## Free amino acids and related amines in trypsinized human skin fibroblasts

Skin fibroblasts from an adult donor were harvested by trypsin dissociation, washed in PBS and stored frozen at -80 °C for 48 hours. Their free amino acids and related amines were measured by targeted LC-MS/MS after AccQ-Tag derivatization. The experiment was part of a comparison of how harvesting and storage affect measured metabolite levels.

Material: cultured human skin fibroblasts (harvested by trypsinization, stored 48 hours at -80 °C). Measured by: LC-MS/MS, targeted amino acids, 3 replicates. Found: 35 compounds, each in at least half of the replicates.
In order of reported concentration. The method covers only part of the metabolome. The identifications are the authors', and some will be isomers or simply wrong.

| rank | molecule |
| --- | --- |
| 1 | Glutamic acid |
| 2 | Glutamine |
| 3 | Glycine |
| 4 | Proline |
| 5 | Threonine |
| 6 | Aspartic acid |
| 7 | Alanine |
| 8 | Taurine |
| 9 | Leucine |
| 10 | Isoleucine |
| 11 | Asparagine |
| 12 | Valine |
| 13 | Arginine |
| 14 | Histidine |
| 15 | Tyrosine |
| 16 | Serine |
| 17 | Phenylalanine |
| 18 | Lysine |
| 19 | Phosphoethanolamine |
| 20 | Methionine |
| 21 | Tryptophan |
| 22 | Hydroxyproline |
| 23 | Ornithine |
| 24 | Cystathionine |
| 25 | beta-Alanine |
| 26 | 2-Aminoadipic acid |
| 27 | GABA |
| 28 | 3-Methylhistidine |
| 29 | 2-Aminobutyric acid |
| 30 | Citrulline |
| 31 | Ethanolamine |
| 32 | Carnosine |
| 33 | Sarcosine |
| 34 | 5-Hydroxylysine |
| 35 | 3-Aminoisobutyric acid |

Glutamate and glutamine dominate the pool, as expected for cells that rely heavily on glutamine as a fuel and nitrogen source. Glycine and proline rank next, in line with the collagen synthesis typical of fibroblasts. Cells were briefly exposed to serum-containing medium during trypsin neutralization, so some extracellular carryover cannot be excluded.